**Cupriavidus necator H16_A3022 ABC-type transporter, periplasmic component**

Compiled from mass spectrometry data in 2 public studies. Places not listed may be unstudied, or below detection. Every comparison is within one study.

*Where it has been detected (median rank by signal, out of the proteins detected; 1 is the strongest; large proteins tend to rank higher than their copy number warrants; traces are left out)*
- cultured cells	no. 940 of 3100 (2 studies, 840 to 1000)

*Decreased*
- dilution rate 0.25 per h vs 0.05 per h, both fructose-limited — Cupriavidus necator H16 cells from substrate-limited chemostats — 3.3x (n=4)
- 5% CO2 vs 0.05% CO2 — Cupriavidus necator H16 strain 2071 autotrophic cultures — 1.6x (n=3)